# Sus scrofa C1QBP Complement component 1 Q subcomponent-binding protein, mitochondrial

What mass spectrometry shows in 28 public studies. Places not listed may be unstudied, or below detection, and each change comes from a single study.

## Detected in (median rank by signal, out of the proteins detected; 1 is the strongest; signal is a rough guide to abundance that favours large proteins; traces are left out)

pancreatic ductal organoids: no. 200 of 8300 (1 study)
stomach fundus: no. 120 of 2400 (1 study)
oocytes: no. 140 of 1700 (1 study)
anterior pituitary cells: no. 310 of 6400 (1 study)
sperm: no. 170 of 1800 (1 study)
skeletal muscle: no. 140 of 780 (1 study)
jejunum: no. 320 of 3500 (1 study)
ileum: no. 320 of 3300 (1 study)
fermented sausage (Sus scrofa with Lactococcus lactis): no. 280 of 1900 (1 study)
endometrium: no. 470 of 5100 (1 study)
heart left ventricle: no. 330 of 2400 (2 studies, 270 to 400)
granulosa cells: no. 480 of 3100 (1 study)
longissimus dorsi muscle: no. 610 of 5100 (1 study)
proximal colon: no. 530 of 3500 (1 study)
IPEC-J2 cells (Sus scrofa with Salmonella enterica): no. 440 of 2100 (1 study)
pancreas: no. 830 of 6900 (1 study)
sperm: no. 410 of 1700 (1 study)
breast: no. 490 of 2200 (1 study)
stomach pylorus: no. 640 of 3000 (1 study)
skeletal muscle: no. 680 of 3000 (1 study)
liver: no. 990 of 5600 (1 study)
IPEC-J2 cells: no. 610 of 2000 (1 study)
heart: no. 500 of 1400 (1 study)
caudate nucleus: no. 970 of 5100 (1 study)
duodenum: no. 810 of 3500 (1 study)
heart: no. 730 of 2400 (1 study)
lung: no. 1000 of 4200 (2 studies, 820 to 1200)
cecum: no. 970 of 3500 (1 study)
cerebral cortex: no. 1200 of 4600 (1 study)
vocal fold: no. 720 of 1600 (1 study)
airway leukocytes: no. 1000 of 2400 (1 study)
jejunum (Sus scrofa domesticus with Porcine epidemic diarrhea virus): no. 800 of 1300 (1 study)
kidney: no. 1300 of 3300 (1 study)
jejunum: no. 860 of 1300 (1 study)
lung lower lobe: no. 1400 of 3200 (1 study)
lung upper lobe: no. 1400 of 2900 (1 study)
lung: no. 1900 of 4600 (1 study)

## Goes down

6 months vs 0 months old, large-body Lijiang pigs [longissimus dorsi muscle of large-body Lijiang pigs]: 2.2-fold (n=3)
6 months vs 0 months old, small-body Lijiang pigs [longissimus dorsi muscle of small-body Lijiang pigs]: 2.8-fold (n=3)